**Lipids and polar metabolites in mouse embryonic fibroblasts (HILIC, positive mode)**

Mouse embryonic fibroblasts are connective-tissue cells taken from mid-gestation embryos. They are widely used as feeder layers for pluripotent stem cells and as the starting cells for reprogramming to induced pluripotent stem cells. Here, cells were extracted with cold methanol–water and profiled by hydrophilic interaction chromatography with positive-mode electrospray mass spectrometry.

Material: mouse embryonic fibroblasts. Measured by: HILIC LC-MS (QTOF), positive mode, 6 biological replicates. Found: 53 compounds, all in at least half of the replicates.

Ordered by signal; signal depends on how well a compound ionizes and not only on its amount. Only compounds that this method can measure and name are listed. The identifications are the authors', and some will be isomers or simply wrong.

1. PC 34:1
2. PC 36:2
3. PC 32:1
4. PC 30:0
5. PC 34:2
6. PC 32:0
7. SM 34:1
8. PC 36:4
9. PE 36:2
10. PC 38:5
11. PC 36:3
12. Taurine
13. PC 38:4
14. PE 38:4
15. PE P-36:4
16. PE 38:5
17. LPC 16:0
18. PE 34:1
19. LPC 18:0
20. Creatine
21. PE P-38:4
22. PC 38:6
23. PE P-34:1
24. PE P-38:6
25. PC 38:2
26. PE P-36:2
27. PC 40:7
28. PC 32:2
29. PE 34:2
30. LPC 18:1
31. PE P-40:6
32. SM 34:2
33. PC 38:3
34. PE 36:4
35. PE 40:7
36. Betaine
37. PE 36:3 | seen in 5 of 6
38. PE P-34:2
39. PE 38:6
40. Carnitine
41. CAR 2:0
42. PE 32:1
43. Sphingosine
44. SM 32:1
45. PC P-34:1 | seen in 3 of 6
46. PC P-36:4
47. SM 36:2
48. LPE 18:1
49. Pantothenic acid
50. LPC 16:1
51. CAR 4:0
52. LPC 14:0
53. Adenosine

Phosphatidylcholine species such as PC 34:1 and PC 36:2 give the strongest signals, followed by sphingomyelin SM 34:1. Taurine and creatine are the most prominent small polar metabolites. Positive-mode electrospray favours choline-containing lipids, so peak heights are not comparable between lipid classes.